Protein abundance in the ancestral Listeria monocytogenes EGD-e strain grown in BHI broth [1-254 of 509]

Listeria monocytogenes is a Gram-positive foodborne pathogen that can attach to surfaces and form biofilms. Here, whole cells of the ancestral EGD-e strain were grown for 18 hours at 30 °C in brain heart infusion broth, lysed by sonication and their proteins digested for label-free mass spectrometry. This strain was the starting point from which strong biofilm-producing variants were later evolved.

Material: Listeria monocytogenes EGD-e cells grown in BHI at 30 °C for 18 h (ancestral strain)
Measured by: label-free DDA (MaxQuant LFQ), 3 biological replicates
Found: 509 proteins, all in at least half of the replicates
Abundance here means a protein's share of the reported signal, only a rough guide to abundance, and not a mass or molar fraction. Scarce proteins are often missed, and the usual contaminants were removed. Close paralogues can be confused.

1. gap – Glyceraldehyde-3-phosphate dehydrogenase  4.7%
2. tuf – Elongation factor Tu  3.9%
3. eno – Enolase  3.7%
4. rplL – Large ribosomal subunit protein bL12  3.5%
5. groEL – Chaperonin GroEL  2.2%
6. flaA – Flagellin  2.1%
7. lmo2637 – Lmo2637 protein  1.8%
8. fbaA – FbaA protein  1.8%
9. hup – Hup protein  1.6%
10. rplB – Large ribosomal subunit protein uL2  1.3%
11. pykA – Pyruvate kinase  1.2%
12. fusA – Elongation factor G  1.2%
13. tpiA1 – Triosephosphate isomerase 1  1.2%
14. pdhC – Dihydrolipoamide acetyltransferase component of pyruvate dehydrogenase complex  1.1%
15. tsf – Elongation factor Ts  1%
16. PdhB – PdhB protein  1%
17. lmo1634 – Aldehyde-alcohol dehydrogenase  0.95%
18. pdhA – PdhA protein  0.95%
19. rpsC – Small ribosomal subunit protein uS3  0.93%
20. rplK – Large ribosomal subunit protein uL11  0.87%
21. tig – Trigger factor  0.84%
22. dnaK – Chaperone protein DnaK  0.83%
23. lmo1601 – Lmo1601 protein  0.74%
24. rpoB – DNA-directed RNA polymerase subunit beta  0.74%
25. spoVG2 – Putative septation protein SpoVG 2  0.73%
26. cspLA – Cold shock-like protein CspLA  0.72%
27. rpsG – Small ribosomal subunit protein uS7  0.71%
28. cysK – Cysteine synthase  0.71%
29. rplF – Large ribosomal subunit protein uL6  0.7%
30. rpsE – Small ribosomal subunit protein uS5  0.69%
31. rplA – Large ribosomal subunit protein uL1  0.68%
32. rpsL – Small ribosomal subunit protein uS12  0.67%
33. pgk – Phosphoglycerate kinase  0.66%
34. rpsB – Small ribosomal subunit protein uS2  0.66%
35. rplJ – Large ribosomal subunit protein uL10  0.65%
36. pdxS – Pyridoxal 5'-phosphate synthase subunit PdxS  0.64%
37. pflA – PflA protein  0.64%
38. rplE – Large ribosomal subunit protein uL5  0.62%
39. pgi – Glucose-6-phosphate isomerase  0.62%
40. kat – Catalase  0.62%
41. lmo2638 – Lmo2638 protein  0.58%
42. ptsI – Phosphoenolpyruvate-protein phosphotransferase  0.54%
43. rplO – Large ribosomal subunit protein uL15  0.54%
44. rplS – Large ribosomal subunit protein bL19  0.53%
45. rplD – Large ribosomal subunit protein uL4  0.53%
46. rplN – Large ribosomal subunit protein uL14  0.52%
47. atpA2 – ATP synthase subunit alpha 2  0.52%
48. atpD2 – ATP synthase subunit beta 2  0.5%
49. rpsD – Small ribosomal subunit protein uS4  0.5%
50. ldh1 – L-lactate dehydrogenase 1  0.49%
51. rpsJ – Small ribosomal subunit protein uS10  0.49%
52. rpoC – DNA-directed RNA polymerase subunit beta'  0.49%
53. spoVG1 – Putative septation protein SpoVG 1  0.47%
54. rplY – Large ribosomal subunit protein bL25  0.44%
55. tkt – Transketolase  0.44%
56. lmo1938 – Lmo1938 protein  0.44%
57. rpsM – Small ribosomal subunit protein uS13  0.44%
58. rpsF – Small ribosomal subunit protein bS6  0.43%
59. floA – Flotillin-like protein FloA  0.43%
60. rplU – Large ribosomal subunit protein bL21  0.43%
61. guaB – Inosine-5-monophosphate dehydrogenase  0.42%
62. cshA – ATP-dependent RNA helicase CshA  0.42%
63. lmo0558 – Lmo0558 protein  0.42%
64. ackA1 – Acetate kinase 1  0.4%
65. groES – Co-chaperonin GroES  0.4%
66. glpD – Glycerol-3-phosphate dehydrogenase  0.4%
67. rplR – Large ribosomal subunit protein uL18  0.39%
68. rplC – Large ribosomal subunit protein uL3  0.37%
69. lmo0096 – Lmo0096 protein  0.37%
70. glpK – Glycerol kinase  0.37%
71. lmo0723 – Lmo0723 protein  0.37%
72. lmo2415 – Lmo2415 protein  0.37%
73. ftsH – ATP-dependent zinc metalloprotease FtsH  0.36%
74. lmo0355 – Lmo0355 protein  0.36%
75. pflB – Pyruvate formate-lyase  0.34%
76. frr – Ribosome-recycling factor  0.34%
77. lmo1580 – Universal stress protein  0.34%
78. hpf – Ribosome hibernation promoting factor  0.33%
79. rpmC – Large ribosomal subunit protein uL29  0.33%
80. divIVA – DivIVA protein  0.32%
81. glmS – Glutamine--fructose-6-phosphate aminotransferase [isomerizing]  0.32%
82. rplW – Large ribosomal subunit protein uL23  0.31%
83. pfkA – ATP-dependent 6-phosphofructokinase  0.31%
84. lmo1376 – 6-phosphogluconate dehydrogenase, decarboxylating  0.31%
85. rplM – Large ribosomal subunit protein uL13  0.3%
86. guaA – GMP synthase [glutamine-hydrolyzing]  0.29%
87. lmo0401 – Lmo0401 protein  0.29%
88. ftsZ – Cell division protein FtsZ  0.29%
89. gatB – Aspartyl/glutamyl-tRNA(Asn/Gln) amidotransferase subunit B  0.28%
90. pycA – Pyruvate carboxylase  0.28%
91. mntA – Manganese-binding lipoprotein MntA  0.27%
92. lmo2411 – Lmo2411 protein  0.27%
93. alaS – Alanine--tRNA ligase  0.27%
94. rpsP – Small ribosomal subunit protein bS16  0.25%
95. rpsK – Small ribosomal subunit protein uS11  0.25%
96. rpoA – DNA-directed RNA polymerase subunit alpha  0.25%
97. pnp – Polyribonucleotide nucleotidyltransferase  0.24%
98. rpsH – Small ribosomal subunit protein uS8  0.24%
99. lmo2201 – 3-oxoacyl-[acyl-carrier-protein] synthase 2  0.24%
100. infB – Translation initiation factor IF-2  0.24%
101. lmo0553 – Lmo0553 protein  0.24%
102. lmo1620 – Lmo1620 protein  0.24%
103. tcsA – CD4+ T-cell-stimulating antigen  0.23%
104. lmo1603 – Lmo1603 protein  0.23%
105. pta – Pta protein  0.23%
106. ccpA – Catabolite control protein A  0.22%
107. lmo1067 – Lmo1067 protein  0.22%
108. lmo2691 – Lmo2691 protein  0.22%
109. lmo1578 – Lmo1578 protein  0.22%
110. clpP – ATP-dependent Clp protease proteolytic subunit  0.22%
111. lmo2414 – Lmo2414 protein  0.22%
112. lmo1255 – Lmo1255 protein  0.21%
113. trxA – Thioredoxin  0.21%
114. rplX – Large ribosomal subunit protein uL24  0.2%
115. lmo1602 – Lmo1602 protein  0.2%
116. secA1 – Protein translocase subunit SecA 1  0.2%
117. rpsQ – Small ribosomal subunit protein uS17  0.2%
118. lmo0823 – Lmo0823 protein  0.19%
119. lmo2223 – UPF0342 protein lmo2223  0.19%
120. glnA – Glutamine synthetase  0.19%
121. codY – Global transcriptional regulator CodY  0.19%
122. lmo1579 – Alanine dehydrogenase  0.18%
123. rpsT – Small ribosomal subunit protein bS20  0.18%
124. mreB – MreB protein  0.18%
125. gcvH – Glycine cleavage system H protein  0.18%
126. pyrG – CTP synthase  0.18%
127. rplP – Large ribosomal subunit protein uL16  0.18%
128. argS – Arginine--tRNA ligase  0.18%
129. lmo2188 – Lmo2188 protein  0.17%
130. rplV – Large ribosomal subunit protein uL22  0.17%
131. clpX – ATP-dependent Clp protease ATP-binding subunit ClpX  0.17%
132. prs1 – Ribose-phosphate pyrophosphokinase 1  0.17%
133. trxB – Thioredoxin reductase  0.17%
134. lmo0135 – Lmo0135 protein  0.17%
135. ppaC – Probable manganese-dependent inorganic pyrophosphatase  0.17%
136. rpsI – Small ribosomal subunit protein uS9  0.17%
137. lmo1711 – Lmo1711 protein  0.17%
138. menB – 1,4-dihydroxy-2-naphthoyl-CoA synthase  0.16%
139. rplT – Large ribosomal subunit protein bL20  0.16%
140. gpmI – 2,3-bisphosphoglycerate-independent phosphoglycerate mutase  0.16%
141. upp – Uracil phosphoribosyltransferase  0.16%
142. lmo0641 – Lmo0641 protein  0.16%
143. lysS – Lysine--tRNA ligase  0.16%
144. recA – Protein RecA  0.16%
145. lmo2256 – Lmo2256 protein  0.16%
146. valS – Valine--tRNA ligase  0.16%
147. gpsB – Cell cycle protein GpsB  0.16%
148. lmo1081 – Glucose-1-phosphate thymidylyltransferase  0.16%
149. dapH – 2,3,4,5-tetrahydropyridine-2,6-dicarboxylate N-acetyltransferase  0.16%
150. lmo2196 – Lmo2196 protein  0.15%
151. clpC – Endopeptidase Clp ATP-binding chain C  0.15%
152. gatA – Glutamyl-tRNA(Gln) amidotransferase subunit A  0.15%
153. sodA – Superoxide dismutase [Mn]  0.15%
154. mntB – Manganese transport system ATP-binding protein MntB  0.14%
155. rplI – Large ribosomal subunit protein bL9  0.14%
156. lmo1254 – Lmo1254 protein  0.14%
157. glmM – Phosphoglucosamine mutase  0.14%
158. PdhD – Dihydrolipoyl dehydrogenase  0.14%
159. ptsH – Phosphocarrier protein HPr  0.14%
160. rpmA – Large ribosomal subunit protein bL27  0.14%
161. lmo2089 – Lmo2089 protein  0.13%
162. lmo2155 – Ribonucleoside-diphosphate reductase  0.13%
163. tarI – Ribitol-5-phosphate cytidylyltransferase  0.13%
164. pdp – Pdp protein  0.13%
165. lmo2792 – Lmo2792 protein  0.13%
166. rex – Redox-sensing transcriptional repressor Rex  0.13%
167. ftsA – Cell division protein FtsA  0.13%
168. azoR2 – FMN-dependent NADH:quinone oxidoreductase 2  0.13%
169. grpE – Protein GrpE  0.13%
170. pepT – Peptidase T  0.12%
171. ileS – Isoleucine--tRNA ligase  0.12%
172. rpmE2 – Large ribosomal subunit protein bL31B  0.12%
173. gltX – Glutamate--tRNA ligase  0.12%
174. lmo1468 – Lmo1468 protein  0.12%
175. prsA2 – Foldase protein PrsA 2  0.12%
176. lmo1339 – Lmo1339 protein  0.12%
177. lmo1604 – Lmo1604 protein  0.12%
178. fabD – Malonyl CoA-acyl carrier protein transacylase  0.11%
179. glyA – Serine hydroxymethyltransferase  0.11%
180. pheS – Phenylalanine--tRNA ligase alpha subunit  0.11%
181. infC – Translation initiation factor IF-3  0.11%
182. asnS – Asparagine--tRNA ligase  0.11%
183. dnaN – Beta sliding clamp  0.1%
184. rpsS – Small ribosomal subunit protein uS19  0.1%
185. lmo0443 – Lmo0443 protein  0.1%
186. clpB – Chaperone protein ClpB  0.1%
187. lmo2475 – Lmo2475 protein  0.1%
188. nusA – Transcription termination/antitermination protein NusA  0.099%
189. lmo0399 – Lmo0399 protein  0.099%
190. proS – Proline--tRNA ligase  0.099%
191. lmo1080 – Lmo1080 protein  0.098%
192. fabH – Beta-ketoacyl-[acyl-carrier-protein] synthase III  0.098%
193. lmo1493 – Lmo1493 protein  0.098%
194. lmo1967 – Uncharacterized protein Lmo1967  0.098%
195. lmo2666 – Lmo2666 protein  0.097%
196. lmo1357 – Biotin carboxylase  0.097%
197. lmo0592 – Lmo0592 protein  0.096%
198. chdC – Coproheme decarboxylase  0.096%
199. hisS – Histidine--tRNA ligase  0.096%
200. atpF – ATP synthase subunit b  0.095%
201. greA – Transcription elongation factor GreA  0.095%
202. lmo2389 – Lmo2389 protein  0.094%
203. thiD – ThiD protein  0.093%
204. lmo0369 – Probable transcriptional regulatory protein lmo0369  0.093%
205. lmo0689 – Lmo0689 protein  0.092%
206. lmo0970 – Enoyl-[acyl-carrier-protein] reductase  0.09%
207. lmo0208 – UPF0145 protein lmo0208  0.09%
208. deoB – Phosphopentomutase  0.089%
209. glyS – Glycine--tRNA ligase beta subunit  0.088%
210. lmo0218 – Polyribonucleotide nucleotidyltransferase domain present  0.088%
211. rpmD – Large ribosomal subunit protein uL30  0.088%
212. cpfC – Coproporphyrin III ferrochelatase  0.088%
213. rpsR – Small ribosomal subunit protein bS18  0.087%
214. gpsA – Glycerol-3-phosphate dehydrogenase [NAD(P)+]  0.083%
215. tyrS – Tyrosine--tRNA ligase  0.083%
216. alsS – AlsS protein  0.082%
217. lmo1717 – Lmo1717 protein  0.082%
218. gbuA – GbuA protein  0.081%
219. lmo2376 – Peptidyl-prolyl cis-trans isomerase  0.081%
220. adk – Adenylate kinase  0.08%
221. pheT – Phenylalanine--tRNA ligase beta subunit  0.08%
222. tal1 – Probable transaldolase 1  0.08%
223. rpsU – Small ribosomal subunit protein bS21  0.079%
224. aspS – Aspartate--tRNA ligase  0.079%
225. lmo0292 – Lmo0292 protein  0.079%
226. lmo2373 – Lmo2373 protein  0.079%
227. lmo2217 – Lmo2217 protein  0.079%
228. lmo1257 – Lmo1257 protein  0.078%
229. serS – Serine--tRNA ligase  0.078%
230. rplQ – Large ribosomal subunit protein bL17  0.078%
231. rnj – Ribonuclease J  0.076%
232. lmo1392 – Lmo1392 protein  0.076%
233. lmo2369 – Lmo2369 protein  0.076%
234. iap – Probable endopeptidase p60  0.075%
235. aroA – 3-deoxy-D-arabino-heptulosonate 7-phosphate synthase  0.075%
236. leuS – Leucine--tRNA ligase  0.075%
237. ychF – Ribosome-binding ATPase YchF  0.074%
238. lmo1374 – Dihydrolipoamide acetyltransferase component of pyruvate dehydrogenase complex  0.074%
239. nusG – Transcription termination/antitermination protein NusG  0.073%
240. gcvPA – Probable glycine dehydrogenase (decarboxylating) subunit 1  0.073%
241. lmo1008 – Lmo1008 protein  0.073%
242. zwf – Glucose-6-phosphate 1-dehydrogenase  0.071%
243. folD – Bifunctional protein FolD  0.071%
244. lmo0132 – Lmo0132 protein  0.071%
245. purA – Adenylosuccinate synthetase  0.07%
246. secD – Multifunctional fusion protein  0.069%
247. citC – Isocitrate dehydrogenase  0.068%
248. rpoE – Probable DNA-directed RNA polymerase subunit delta  0.067%
249. mscL – Large-conductance mechanosensitive channel  0.067%
250. lmo2193 – Lmo2193 protein  0.066%
251. asd – Aspartate-semialdehyde dehydrogenase  0.066%
252. rny – Ribonuclease Y  0.066%
253. lmo1017 – Lmo1017 protein  0.066%
254. lmo1373 – Lmo1373 protein  0.065%

Glycolytic enzymes (glyceraldehyde-3-phosphate dehydrogenase, enolase, fructose-bisphosphate aldolase, pyruvate kinase), elongation factors Tu, G and Ts, and many ribosomal proteins lead the list, as expected for growing bacteria. Flagellin ranks high, consistent with Listeria making flagella at 30 °C but repressing them at body temperature. The pyruvate dehydrogenase subunits and the chaperones GroEL and DnaK are also among the most abundant proteins.